**TMEM200B (Transmembrane protein 200B), Homo sapiens [Q69YZ2]**

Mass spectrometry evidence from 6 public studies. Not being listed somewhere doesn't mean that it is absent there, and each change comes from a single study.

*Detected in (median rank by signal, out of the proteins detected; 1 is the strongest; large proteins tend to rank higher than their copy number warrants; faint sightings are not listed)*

• IMR-90 cells  no. 5100 of 7500 (1 study)

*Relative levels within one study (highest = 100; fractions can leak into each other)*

• fractions of MDA-MB-231 cells: small extracellular vesicles 100, blebbisomes 62, large extracellular vesicles 59, motile vesicles 25

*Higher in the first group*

• human Huh7 hepatoma cells; 1 mM FAC vs untreated: quantified only in 1 mM FAC (n=4)
• human Huh7 hepatoma cells; 10 mM FAC vs untreated: quantified only in 10 mM FAC (n=4)
• human Huh7 hepatoma cells; 10 mM FAC with copper vs untreated: quantified only in 10 mM Cu-FAC (n=4)
• human Ff-I01 iPSCs differentiated into hepatocyte-like cells in 2D culture; day 4 of differentiation vs day 0 iPSCs: 2.2x (n=2)
• human Ff-I01 iPSCs differentiated into hepatocyte-like cells in 2D culture; day 7 of differentiation vs day 0 iPSCs: 4x (n=3)
• human Ff-I01 iPSCs differentiated into hepatocyte-like cells in 2D culture; day 9 of differentiation vs day 0 iPSCs: 3.2x (n=3)
• human Ff-I01 iPSCs differentiated into hepatocyte-like cells in 2D culture; day 11 of differentiation vs day 0 iPSCs: 4.9x (n=3); this study has 3 more such comparisons

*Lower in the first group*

• human AC16 cardiomyocyte cell line cells; shRPL3 with RPL3L expression vs parental RPL3-expressing cells, both with doxycycline for 8 days: 1.6x (n=3)
• NP-40-insoluble fraction of human IMR90 lung fibroblasts; replicative senescent vs proliferative: 2x (n=4)
• NP-40-insoluble fraction of human IMR90 lung fibroblasts; replicative senescent vs proliferative, both ATP-supplemented: 2.8x (n=4)

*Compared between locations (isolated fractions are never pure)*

• extracellular vesicles from human MDA-MB-231 breast cancer cells; MoVes vs small EVs: 3.5x lower (n=3)

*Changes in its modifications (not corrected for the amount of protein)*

• S260 phosphorylation (Q69YZ2): human ML-1 cells; 10% serum (10 min) vs untreated: 4.3x lower (n=4)